Title: Dual specificity mitogen-activated protein kinase kinase 4 (MAP2K4) in Bos taurus [A0AAA9T950]

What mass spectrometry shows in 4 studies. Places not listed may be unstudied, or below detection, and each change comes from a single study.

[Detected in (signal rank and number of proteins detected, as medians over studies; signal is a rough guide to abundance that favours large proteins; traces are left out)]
arcuate nucleus | no. 1100 of 4300 (1 study)
cerebral cortex | no. 760 of 1200 (1 study)
anterior pituitary | no. 1900 of 3800 (1 study)
kidney | no. 2800 of 5200 (1 study)